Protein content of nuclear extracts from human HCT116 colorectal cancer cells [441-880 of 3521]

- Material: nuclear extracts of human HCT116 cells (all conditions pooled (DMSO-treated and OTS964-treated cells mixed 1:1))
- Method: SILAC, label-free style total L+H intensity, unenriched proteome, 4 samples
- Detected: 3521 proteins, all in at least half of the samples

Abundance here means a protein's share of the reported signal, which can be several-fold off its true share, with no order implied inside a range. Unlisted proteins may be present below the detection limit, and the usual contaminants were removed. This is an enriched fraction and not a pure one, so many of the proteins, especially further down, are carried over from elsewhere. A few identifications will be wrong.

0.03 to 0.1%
Symbol	Protein id	Protein name
ACIN1	Q9UKV3	Apoptotic chromatin condensation inducer in the nucleus
ACSL3	O95573	Fatty acid CoA ligase Acsl3
ARF1/ARF3	P84077	ADP-ribosylation factor 1
ASNS	P08243	Asparagine synthetase [glutamine-hydrolyzing]
ATP1B3	P54709	Sodium/potassium-transporting ATPase subunit beta-3
BTF3	P20290	Transcription factor BTF3
BUB3	O43684	Mitotic checkpoint protein BUB3
CAPRIN1	Q14444	Caprin-1
CYC1	P08574	Cytochrome c1, heme protein, mitochondrial
CYCS	P99999	Cytochrome c
DDX1	Q92499	ATP-dependent RNA helicase DDX1
DLAT	P10515	Dihydrolipoyllysine-residue acetyltransferase component of pyruvate dehydrogenase complex, mitochondrial
EIF3C/EIF3CL	Q99613	Eukaryotic translation initiation factor 3 subunit C
EIF3L	Q9Y262	Eukaryotic translation initiation factor 3 subunit L
EPCAM	P16422	Epithelial cell adhesion molecule
ETFB	P38117	Electron transfer flavoprotein subunit beta
FTSJ3	Q8IY81	pre-rRNA 2'-O-ribose RNA methyltransferase FTSJ3
G6PD	P11413	Glucose-6-phosphate 1-dehydrogenase
GART	P22102	Trifunctional purine biosynthetic protein adenosine-3
GLG1	Q92896	Golgi apparatus protein 1
GNL3	Q9BVP2	Guanine nucleotide-binding protein-like 3
GRPEL1	Q9HAV7	GrpE protein homolog 1, mitochondrial
GRSF1	Q12849	G-rich sequence factor 1
GSR	P00390	Glutathione reductase, mitochondrial
GTF2I	P78347	General transcription factor II-I
IARS1	P41252	Isoleucine--tRNA ligase, cytoplasmic
LETM1	O95202	Mitochondrial proton/calcium exchanger protein
LYAR	Q9NX58	Cell growth-regulating nucleolar protein
MDH1	P40925	Malate dehydrogenase, cytoplasmic
MRPL12	P52815	Large ribosomal subunit protein bL12m
MTAP	Q13126	S-methyl-5'-thioadenosine phosphorylase
MTREX	P42285	Exosome RNA helicase MTR4
MYL6	P60660	Myosin light polypeptide 6
NACA	E9PAV3	Nascent polypeptide-associated complex subunit alpha, muscle-specific form
NASP	P49321	Nuclear autoantigenic sperm protein
NOMO2/NOMO3	Q5JPE7	BOS complex subunit NOMO2
NOP2	P46087	28S rRNA (cytosine(4447)-C(5))-methyltransferase
NPM3	O75607	Nucleoplasmin-3
NUDC	Q9Y266	Nuclear migration protein nudC
NUDT21	O43809	Cleavage and polyadenylation specificity factor subunit 5
NUP155	O75694	Nuclear pore complex protein Nup155
NUP93	Q8N1F7	Nuclear pore complex protein Nup93
OGDH	Q02218	2-oxoglutarate dehydrogenase complex component E1
PDP1	Q9P0J1	[Pyruvate dehydrogenase [acetyl-transferring]]-phosphatase 1, mitochondrial
PEBP1	P30086	Phosphatidylethanolamine-binding protein 1
PGD	P52209	6-phosphogluconate dehydrogenase, decarboxylating
PRDX5	P30044	Peroxiredoxin-5, mitochondrial
PSAT1	Q9Y617	Phosphoserine aminotransferase
PSIP1	O75475	PC4 and SFRS1-interacting protein
PSMA5	P28066	Proteasome subunit alpha type-5
PSMA6	P60900	Proteasome subunit alpha type-6
PSMA7	O14818	Proteasome subunit alpha type-7
PSMB1	P20618	Proteasome subunit beta type-1
PSMC1	P62191	26S proteasome regulatory subunit 4
PSMC5	P62195	26S proteasome regulatory subunit 8
PSMD13	Q9UNM6	26S proteasome non-ATPase regulatory subunit 13
PSMD3	O43242	26S proteasome non-ATPase regulatory subunit 3
RAB11B/RAB11A	Q15907	Ras-related protein Rab-11B
RAB6A	P20340	Ras-related protein Rab-6A
RAD23B	P54727	UV excision repair protein RAD23 homolog B
RANBP1	P43487	Ran-specific GTPase-activating protein
RPA1	P27694	Replication protein A 70 kDa DNA-binding subunit
RPL37A	P61513	Large ribosomal subunit protein eL43
RPS26/RPS26P11	P62854	Small ribosomal subunit protein eS26
RPS27	P42677	Small ribosomal subunit protein eS27
RRP12	Q5JTH9	RRP12-like protein
S100A4	P26447	Protein S100-A4
SCD	O00767	Stearoyl-CoA desaturase
SF3A3	Q12874	Splicing factor 3A subunit 3
SFXN1	Q9H9B4	Sideroflexin-1
SMARCC1	Q92922	SWI/SNF complex subunit SMARCC1
SNRPA	P09012	U1 small nuclear ribonucleoprotein A
SNRPA1	P09661	U2 small nuclear ribonucleoprotein A'
SNRPB2	P08579	U2 small nuclear ribonucleoprotein B''
SSB	P05455	Lupus La protein
ST13/ST13P4/ST13P5	P50502	Hsc70-interacting protein
TAF15	Q92804	TATA-binding protein-associated factor 2N
TARDBP	Q13148	TAR DNA-binding protein 43
TARS1	P26639	Threonine--tRNA ligase 1, cytoplasmic
TBL3	Q12788	Transducin beta-like protein 3
TMED10	P49755	Transmembrane emp24 domain-containing protein 10
TMSB10	P63313	Thymosin beta-10
TOMM40	O96008	Mitochondrial import receptor subunit TOM40 homolog
USP7	Q93009	Ubiquitin carboxyl-terminal hydrolase 7
WDR36	Q8NI36	WD repeat-containing protein 36
XRN2	Q9H0D6	5'-3' exoribonuclease 2

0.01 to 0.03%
Gene	Accession	Name
AARS1	P49588	Alanine--tRNA ligase, cytoplasmic
ACADVL	P49748	Very long-chain specific acyl-CoA dehydrogenase, mitochondrial
ACO2	Q99798	Aconitate hydratase, mitochondrial
ACOT7	O00154	Cytosolic acyl coenzyme A thioester hydrolase
ACSL5	Q9ULC5	Long-chain-fatty-acid--CoA ligase 5
ACTR3	P61158	Actin-related protein 3
AGPS	O00116	Alkyldihydroxyacetonephosphate synthase, peroxisomal
AHSA1	O95433	Activator of 90 kDa heat shock protein ATPase homolog 1
AIFM1	O95831	Apoptosis-inducing factor 1, mitochondrial
ALDH1A3	P47895	Retinaldehyde dehydrogenase 3
ALDH1B1	P30837	Aldehyde dehydrogenase X, mitochondrial
ANP32B	Q92688	Acidic leucine-rich nuclear phosphoprotein 32 family member B
ANXA11	P50995	Annexin A11
AP2A1	O95782	AP-2 complex subunit alpha-1
AP2B1	P63010	AP-2 complex subunit beta
API5	Q9BZZ5	Apoptosis inhibitor 5
APMAP	Q9HDC9	Adipocyte plasma membrane-associated protein
ARFGEF2	Q9Y6D5	Brefeldin A-inhibited guanine nucleotide-exchange protein 2
ARHGDIA	P52565	Rho GDP-dissociation inhibitor 1
ARPC1B	O15143	Actin-related protein 2/3 complex subunit 1B
ARPC2	O15144	Actin-related protein 2/3 complex subunit 2
ASPH	Q12797	Aspartyl/asparaginyl beta-hydroxylase
ATIC	P31939	Bifunctional purine biosynthesis protein ATIC
ATP5F1D	P30049	ATP synthase F(1) complex subunit delta, mitochondrial
ATP5MG	O75964	ATP synthase F(0) complex subunit g, mitochondrial
BAG2	O95816	BAG family molecular chaperone regulator 2
BAZ1B	Q9UIG0	Tyrosine-protein kinase BAZ1B
BCAP31	P51572	B-cell receptor-associated protein 31
BMS1	Q14692	Ribosome biogenesis protein BMS1 homolog
BOP1	Q14137	Ribosome biogenesis protein BOP1
BZW1	Q7L1Q6	eIF5-mimic protein 2
CAD	P27708	Multifunctional protein CAD
CAPN1	P07384	Calpain-1 catalytic subunit
CAPNS1	P04632	Calpain small subunit 1
CAPZA1	P52907	F-actin-capping protein subunit alpha-1
CAPZB	P47756	F-actin-capping protein subunit beta
CAV1	Q03135	Caveolin-1
CAVIN1	Q6NZI2	Caveolae-associated protein 1
CBX1	P83916	Chromobox protein homolog 1
CCAR1	Q8IX12	Cell division cycle and apoptosis regulator protein 1
CCDC47	Q96A33	PAT complex subunit CCDC47
CCDC9B	Q6ZUT6	Coiled-coil domain-containing protein 9B
CDC42	P60953	Cell division control protein 42 homolog
CDC5L	Q99459	Cell division cycle 5-like protein
CHERP	Q8IWX8	Calcium homeostasis endoplasmic reticulum protein
CHORDC1	Q9UHD1	Cysteine and histidine-rich domain-containing protein 1
CNBP	P62633	CCHC-type zinc finger nucleic acid binding protein
COPA	P53621	Coatomer subunit alpha
COPB1	P53618	Coatomer subunit beta
COPG1	Q9Y678	Coatomer subunit gamma-1
CORO1C	Q9ULV4	Coronin-1C
COTL1	Q14019	Coactosin-like protein
COX6B1	P14854	Cytochrome c oxidase subunit 6B1
CPSF6	Q16630	Cleavage and polyadenylation specificity factor subunit 6
CROCC	Q5TZA2	Rootletin
CSDE1	O75534	Cold shock domain-containing protein E1
CSNK2B	P67870	Casein kinase II subunit beta
CSTB	P04080	Cystatin-B
CSTF2	P33240	Cleavage stimulation factor subunit 2
CTBP2	P56545	C-terminal-binding protein 2
DARS1	P14868	Aspartate--tRNA ligase, cytoplasmic
DAZAP1	Q96EP5	DAZ-associated protein 1
DDX24	Q9GZR7	ATP-dependent RNA helicase DDX24
DDX39A	O00148	ATP-dependent RNA helicase DDX39A
DDX42	Q86XP3	ATP-dependent RNA helicase DDX42
DDX47	Q9H0S4	Probable ATP-dependent RNA helicase DDX47
DDX54	Q8TDD1	ATP-dependent RNA helicase DDX54
DDX6	P26196	Probable ATP-dependent RNA helicase DDX6
DEK	P35659	Protein DEK
DHX30	Q7L2E3	ATP-dependent RNA helicase DHX30
DIS3	Q9Y2L1	Exosome complex exonuclease RRP44
DKC1	O60832	H/ACA ribonucleoprotein complex subunit DKC1
DLST	P36957	Dihydrolipoyllysine-residue succinyltransferase component of 2-oxoglutarate dehydrogenase complex, mitochondrial
DNAJA1	P31689	DnaJ homolog subfamily A member 1
DNMT1	P26358	DNA (cytosine-5)-methyltransferase 1
DSG2	Q14126	Desmoglein-2
DYNLL2	Q96FJ2	Dynein light chain 2, cytoplasmic
EBNA1BP2	Q99848	Probable rRNA-processing protein EBP2
ECHS1	P30084	Enoyl-CoA hydratase, mitochondrial
ECI1	P42126	Enoyl-CoA delta isomerase 1, mitochondrial
EIF2S1	P05198	Eukaryotic translation initiation factor 2 subunit 1
EIF2S2	P20042	Eukaryotic translation initiation factor 2 subunit 2
EIF3D	O15371	Eukaryotic translation initiation factor 3 subunit D
EIF3E	P60228	Eukaryotic translation initiation factor 3 subunit E
EIF3F	O00303	Eukaryotic translation initiation factor 3 subunit F
EIF3G	O75821	Eukaryotic translation initiation factor 3 subunit G
EIF3H	O15372	Eukaryotic translation initiation factor 3 subunit H
EIF3I	Q13347	Eukaryotic translation initiation factor 3 subunit I
EIF3M	Q7L2H7	Eukaryotic translation initiation factor 3 subunit M
EIF4H	Q15056	Eukaryotic translation initiation factor 4H
ELAC2	Q9BQ52	Zinc phosphodiesterase ELAC protein 2
ELOC	Q15369	Elongin-C
EMD	P50402	Emerin
EMG1	Q92979	Ribosomal RNA small subunit methyltransferase NEP1
EPB41L2	O43491	Band 4.1-like protein 2
EPHA2	P29317	Ephrin type-A receptor 2
ESYT1	Q9BSJ8	Extended synaptotagmin-1
ETF1	P62495	Eukaryotic peptide chain release factor subunit 1
EWSR1	Q01844	RNA-binding protein EWS
EXOSC10	Q01780	Exosome complex component 10
FAF2	Q96CS3	FAS-associated factor 2
FAM3C	Q92520	Protein FAM3C
FARSA	Q9Y285	Phenylalanine--tRNA ligase alpha subunit
FARSB	Q9NSD9	Phenylalanine--tRNA ligase beta subunit
FAU	P62861	Ubiquitin-like FUBI-ribosomal protein eS30 fusion protein
FDFT1	P37268	Squalene synthase
FDXR	P22570	NADPH:adrenodoxin oxidoreductase, mitochondrial
FH	P07954	Fumarate hydratase, mitochondrial
FUBP3	Q96I24	Far upstream element-binding protein 3
FUS	P35637	RNA-binding protein FUS
GAR1	Q9NY12	H/ACA ribonucleoprotein complex subunit 1
GARS1	P41250	Glycine--tRNA ligase
GATD3	P0DPI2	Glutamine amidotransferase-like class 1 domain-containing protein 3, mitochondrial
GEMIN5	Q8TEQ6	Gem-associated protein 5
GLO1	Q04760	Lactoylglutathione lyase
GMPS	P49915	GMP synthase [glutamine-hydrolyzing]
GNB1	P62873	Guanine nucleotide-binding protein G(I)/G(S)/G(T) subunit beta-1
GOT1	P17174	Aspartate aminotransferase, cytoplasmic
GSTO1	P78417	Glutathione S-transferase omega-1
H1-10	Q92522	Histone H1.10
HADH	Q16836	Hydroxyacyl-coenzyme A dehydrogenase, mitochondrial
HADHB	P55084	Trifunctional enzyme subunit beta, mitochondrial
HCFC1	P51610	Host cell factor 1
HDGF	P51858	Hepatoma-derived growth factor
HDLBP	Q00341	Vigilin
HINT1	P49773	Adenosine 5'-monophosphoramidase HINT1
HLA-A	P04439	HLA class I histocompatibility antigen, A alpha chain
HMGN2	P05204	Non-histone chromosomal protein HMG-17
HMOX2	P30519	Heme oxygenase 2
HNRNPH3	P31942	Heterogeneous nuclear ribonucleoprotein H3
HNRNPUL1	Q9BUJ2	Heterogeneous nuclear ribonucleoprotein U-like protein 1
HSD17B12	Q53GQ0	Very-long-chain 3-oxoacyl-CoA reductase
HSD17B4	P51659	Peroxisomal multifunctional enzyme type 2
HYOU1	Q9Y4L1	Hypoxia up-regulated protein 1
IARS2	Q9NSE4	Isoleucine--tRNA ligase, mitochondrial
IDH3A	P50213	Isocitrate dehydrogenase [NAD] subunit alpha, mitochondrial
IDH3B	O43837	Isocitrate dehydrogenase [NAD] subunit beta, mitochondrial
IPO7	O95373	Importin-7
ITGA3	P26006	Integrin alpha-3
ITPR3	Q14573	Inositol 1,4,5-trisphosphate-gated calcium channel ITPR3
ITPRID2	P28290	Protein ITPRID2
KARS1	Q15046	Lysine--tRNA ligase
KPNA2	P52292	Importin subunit alpha-1
KTN1	Q86UP2	Kinectin
LAP3	P28838	Cytosol aminopeptidase
LARS1	Q9P2J5	Leucine--tRNA ligase, cytoplasmic
LASP1	Q14847	LIM and SH3 domain protein 1
LBR	Q14739	Delta(14)-sterol reductase LBR
LGALS3	P17931	Galectin-3
LIMA1	Q9UHB6	LIM domain and actin-binding protein 1
LMAN1	P49257	Protein ERGIC-53
LRRC8E	Q6NSJ5	Volume-regulated anion channel subunit LRRC8E
LTA4H	P09960	Leukotriene A-4 hydrolase
LUC7L2	Q9Y383	Putative RNA-binding protein Luc7-like 2
LUC7L3	O95232	Luc7-like protein 3
MAGEB2	O15479	Melanoma-associated antigen B2
MAGOH	P61326	Protein mago nashi homolog
MAP4	P27816	Microtubule-associated protein 4
MAP7D3	Q8IWC1	MAP7 domain-containing protein 3
MAPRE1	Q15691	Microtubule-associated protein RP/EB family member 1
MARS1	P56192	Methionine--tRNA ligase, cytoplasmic
MAT2A	P31153	S-adenosylmethionine synthase isoform type-2
ME2	P23368	NAD-dependent malic enzyme, mitochondrial
MRTO4	Q9UKD2	mRNA turnover protein 4 homolog
MTA2	O94776	Metastasis-associated protein MTA2
MTCH2	Q9Y6C9	Mitochondrial carrier homolog 2
MTDH	Q86UE4	Protein LYRIC
MTHFD1L	Q6UB35	Monofunctional C1-tetrahydrofolate synthase, mitochondrial
MYL12A/MYL12B	P19105	Myosin regulatory light chain 12A
MYO1C	O00159	Unconventional myosin-Ic
NAA15	Q9BXJ9	N-alpha-acetyltransferase 15, NatA auxiliary subunit
NAP1L1	P55209	Nucleosome assembly protein 1-like 1
NARS1	O43776	Asparagine--tRNA ligase, cytoplasmic
NCBP1	Q09161	Nuclear cap-binding protein subunit 1
NDUFA8	P51970	NADH dehydrogenase [ubiquinone] 1 alpha subcomplex subunit 8
NDUFA9	Q16795	NADH dehydrogenase [ubiquinone] 1 alpha subcomplex subunit 9, mitochondrial
NDUFAB1	O14561	Acyl carrier protein, mitochondrial
NDUFS2	O75306	NADH dehydrogenase [ubiquinone] iron-sulfur protein 2, mitochondrial
NDUFS3	O75489	NADH dehydrogenase [ubiquinone] iron-sulfur protein 3, mitochondrial
NDUFV1	P49821	NADH dehydrogenase [ubiquinone] flavoprotein 1, mitochondrial
NIFK	Q9BYG3	MKI67 FHA domain-interacting nucleolar phosphoprotein
NIP7	Q9Y221	60S ribosome subunit biogenesis protein NIP7 homolog
NIPSNAP1	Q9BPW8	Protein NipSnap homolog 1
NOC2L	Q9Y3T9	Nucleolar complex protein 2 homolog
NOC3L	Q8WTT2	Nucleolar complex protein 3 homolog
NPEPPS	P55786	Puromycin-sensitive aminopeptidase
NQO1	P15559	NAD(P)H dehydrogenase [quinone] 1
NSF	P46459	Vesicle-fusing ATPase
NUP205	Q92621	Nuclear pore complex protein Nup205
NUP210	Q8TEM1	Nuclear pore membrane glycoprotein 210
NUP98	P52948	Nuclear pore complex protein Nup98-Nup96
NUTF2	P61970	Nuclear transport factor 2
OLA1	Q9NTK5	Obg-like ATPase 1
PABPN1	Q86U42	Polyadenylate-binding protein 2
PCMT1	P22061	Protein-L-isoaspartate(D-aspartate) O-methyltransferase
PDCD6IP	Q8WUM4	Programmed cell death 6-interacting protein
PDHA1	P08559	Pyruvate dehydrogenase E1 component subunit alpha, somatic form, mitochondrial
PDHB	P11177	Pyruvate dehydrogenase E1 component subunit beta, mitochondrial
PDS5A	Q29RF7	Sister chromatid cohesion protein PDS5 homolog A
PES1	O00541	Pescadillo homolog
PGAM5	Q96HS1	Serine/threonine-protein phosphatase PGAM5, mitochondrial
PGRMC1	O00264	Membrane-associated progesterone receptor component 1
PHGDH	O43175	D-3-phosphoglycerate dehydrogenase
PMPCA	Q10713	Mitochondrial-processing peptidase subunit alpha
PNN	Q9H307	Pinin
PNP	P00491	Purine nucleoside phosphorylase
POR	P16435	NADPH--cytochrome P450 reductase
PPA2	Q9H2U2	Inorganic pyrophosphatase 2, mitochondrial
PPIF	P30405	Peptidyl-prolyl cis-trans isomerase F, mitochondrial
PPM1G	O15355	Protein phosphatase 1G
PPP2CA/PPP2CB	P67775	Serine/threonine-protein phosphatase 2A catalytic subunit alpha isoform
PRKCSH	P14314	Glucosidase 2 subunit beta
PRPF40A	O75400	Pre-mRNA-processing factor 40 homolog A
PRPF6	O94906	Pre-mRNA-processing factor 6
PSMA2	P25787	Proteasome subunit alpha type-2
PSMA3	P25788	Proteasome subunit alpha type-3
PSMA4	P25789	Proteasome subunit alpha type-4
PSMB2	P49721	Proteasome subunit beta type-2
PSMB3	P49720	Proteasome subunit beta type-3
PSMB5	P28074	Proteasome subunit beta type-5
PSMB7	Q99436	Proteasome subunit beta type-7
PSMC3	P17980	26S proteasome regulatory subunit 6A
PSMC4	P43686	26S proteasome regulatory subunit 6B
PSMC6	P62333	26S proteasome regulatory subunit 10B
PSMD12	O00232	26S proteasome non-ATPase regulatory subunit 12
PSMD14	O00487	26S proteasome non-ATPase regulatory subunit 14
PSMD4	P55036	26S proteasome non-ATPase regulatory subunit 4
PSMD6	Q15008	26S proteasome non-ATPase regulatory subunit 6
PSMD7	P51665	26S proteasome non-ATPase regulatory subunit 7
PSME1	Q06323	Proteasome activator complex subunit 1
PSME2	Q9UL46	Proteasome activator complex subunit 2
PSME3	P61289	Proteasome activator complex subunit 3
PSPC1	Q8WXF1	Paraspeckle component 1
PTRH2	Q9Y3E5	Peptidyl-tRNA hydrolase 2, mitochondrial
PUM3	Q15397	Pumilio homolog 3
PWP2	Q15269	Periodic tryptophan protein 2 homolog
PYCR2	Q96C36	Pyrroline-5-carboxylate reductase 2
PYGL	P06737	Glycogen phosphorylase, liver form
QARS1	P47897	Glutamine--tRNA ligase
RAB10	P61026	Ras-related protein Rab-10
RAB14	P61106	Ras-related protein Rab-14
RAB2A	P61019	Ras-related protein Rab-2A
RAB5C	P51148	Ras-related protein Rab-5C
RAC1/RAC3	P63000	Ras-related C3 botulinum toxin substrate 1
RALY	Q9UKM9	RNA-binding protein Raly
RANGAP1	P46060	Ran GTPase-activating protein 1
RAP1B/RAP1BL	P61224	Ras-related protein Rap-1b
RARS1	P54136	Arginine--tRNA ligase, cytoplasmic
RBBP7	Q16576	Histone-binding protein RBBP7
RBM25	P49756	RNA-binding protein 25
RBM28	Q9NW13	RNA-binding protein 28
RBM3	P98179	RNA-binding protein 3
RBM39	Q14498	RNA-binding protein 39
RBM4	Q9BWF3	RNA-binding protein 4
RHOA	P61586	Transforming protein RhoA
RNH1	P13489	Ribonuclease inhibitor
RNPS1	Q15287	RNA-binding protein with serine-rich domain 1
RPA2	P15927	Replication protein A 32 kDa subunit
RPL22	P35268	Large ribosomal subunit protein eL22
RPL22L1	Q6P5R6	Ribosomal protein eL22-like
RPL29	P47914	Large ribosomal subunit protein eL29
RPL31	P62899	Large ribosomal subunit protein eL31
RPL36A	P83881	Large ribosomal subunit protein eL42
RPL37	P61927	Large ribosomal subunit protein eL37
RPL38	P63173	Large ribosomal subunit protein eL38
RPS21	P63220	Small ribosomal subunit protein eS21
RPS28	P62857	Small ribosomal subunit protein eS28
RRP1B	Q14684	Ribosomal RNA processing protein 1 homolog B
RRP9	O43818	U3 small nucleolar RNA-interacting protein 2
RRS1	Q15050	Ribosome biogenesis regulatory protein homolog
RTCB	Q9Y3I0	RNA-splicing ligase RtcB homolog
RTN4	Q9NQC3	Reticulon-4
S100A10	P60903	Protein S100-A10
S100A11	P31949	Protein S100-A11
S100A14	Q9HCY8	Protein S100-A14
SARNP	P82979	SAP domain-containing ribonucleoprotein
SARS1	P49591	Serine--tRNA ligase, cytoplasmic
SART3	Q15020	Spliceosome associated factor 3, U4/U6 recycling protein
SEC61A1	P61619	Protein transport protein Sec61 subunit alpha isoform 1
SEPTIN2	Q15019	Septin-2
SEPTIN7	Q16181	Septin-7
SF3A2	Q15428	Splicing factor 3A subunit 2
SF3B4	Q15427	Splicing factor 3B subunit 4
SLC1A5	Q15758	Neutral amino acid transporter B(0)
SLC25A1	P53007	Tricarboxylate transport protein, mitochondrial
SLIRP	Q9GZT3	SRA stem-loop-interacting RNA-binding protein, mitochondrial
SMARCA4	P51532	SWI/SNF-related matrix-associated actin-dependent regulator of chromatin subfamily A member 4
SMU1	Q2TAY7	WD40 repeat-containing protein SMU1
SNRNP40	Q96DI7	U5 small nuclear ribonucleoprotein 40 kDa protein
SNRPC	P09234	U1 small nuclear ribonucleoprotein C
SNRPG/SNRPGP15	P62308	Small nuclear ribonucleoprotein G
SOD1	P00441	Superoxide dismutase [Cu-Zn]
SP100	P23497	Nuclear autoantigen Sp-100
SRP14	P37108	Signal recognition particle 14 kDa protein
SRP68	Q9UHB9	Signal recognition particle subunit SRP68
SRP72	O76094	Signal recognition particle subunit SRP72
SRP9	P49458	Signal recognition particle 9 kDa protein
SRRM1	Q8IYB3	Serine/arginine repetitive matrix protein 1
SRRT	Q9BXP5	Serrate RNA effector molecule homolog
SRSF10	O75494	Serine/arginine-rich splicing factor 10
SRSF9	Q13242	Serine/arginine-rich splicing factor 9
SSR4	P51571	Translocon-associated protein subunit delta
STMN1	P16949	Stathmin
STRAP	Q9Y3F4	Serine-threonine kinase receptor-associated protein
STT3A	P46977	Dolichyl-diphosphooligosaccharide--protein glycosyltransferase subunit STT3A
SUB1	P53999	Activated RNA polymerase II transcriptional coactivator p15
SUCLG2	Q96I99	Succinate--CoA ligase [GDP-forming] subunit beta, mitochondrial
SUMO2/SUMO3	P61956	Small ubiquitin-related modifier 2
SYMPK	Q92797	Symplekin
TALDO1	P37837	Transaldolase
TBCA	O75347	Tubulin-specific chaperone A
TBRG4	Q969Z0	FAST kinase domain-containing protein 4
TCOF1	Q13428	Treacle protein
TECR	Q9NZ01	Very-long-chain enoyl-CoA reductase
TIAL1	Q01085	Nucleolysin TIAR
TIMM44	O43615	Mitochondrial import inner membrane translocase subunit TIM44
TLN1	Q9Y490	Talin-1
TMED2	Q15363	Transmembrane emp24 domain-containing protein 2
TMED7	Q9Y3B3	Transmembrane emp24 domain-containing protein 7
TMX1	Q9H3N1	Thioredoxin-related transmembrane protein 1
TNPO1	Q92973	Transportin-1
TOMM20	Q15388	Mitochondrial import receptor subunit TOM20 homolog
TOMM22	Q9NS69	Mitochondrial import receptor subunit TOM22 homolog
TOMM70	O94826	Mitochondrial import receptor subunit TOM70
TOP2B	Q02880	DNA topoisomerase 2-beta
TPD52L2	O43399	Tumor protein D54
TRA2A	Q13595	Transformer-2 protein homolog alpha
TRA2B	P62995	Transformer-2 protein homolog beta
TRIM25	Q14258	E3 ubiquitin/ISG15 ligase TRIM25
TRMT10C	Q7L0Y3	tRNA methyltransferase 10 homolog C
TRRAP	Q9Y4A5	Transformation/transcription domain-associated protein
TXNDC5	Q8NBS9	Thioredoxin domain-containing protein 5
U2SURP	O15042	U2 snRNP-associated SURP motif-containing protein
UBA2	Q9UBT2	SUMO-activating enzyme subunit 2
UBE2D3/UBE2D2	P61077	Ubiquitin-conjugating enzyme E2 D3
UBE2I	P63279	SUMO-conjugating enzyme UBC9
UBE2N	P61088	Ubiquitin-conjugating enzyme E2 N
UGDH	O60701	UDP-glucose 6-dehydrogenase
UHRF1	Q96T88	E3 ubiquitin-protein ligase UHRF1
UPF1	Q92900	Regulator of nonsense transcripts 1
UQCRH/UQCRHL	P07919	Cytochrome b-c1 complex subunit 6, mitochondrial
USP39	Q53GS9	Ubiquitin carboxyl-terminal hydrolase 39
USP5	P45974	Ubiquitin carboxyl-terminal hydrolase 5
VCL	P18206	Vinculin
VPS35	Q96QK1	Vacuolar protein sorting-associated protein 35
VRK1	Q99986	Serine/threonine-protein kinase VRK1
WDR1	O75083	WD repeat-containing protein 1
WDR12	Q9GZL7	Ribosome biogenesis protein WDR12
WDR3	Q9UNX4	WD repeat-containing protein 3
WDR43	Q15061	WD repeat-containing protein 43
WDR75	Q8IWA0	WD repeat-containing protein 75
YARS1	P54577	Tyrosine--tRNA ligase, cytoplasmic
YWHAH	Q04917	14-3-3 protein eta
ZNF207	O43670	BUB3-interacting and GLEBS motif-containing protein ZNF207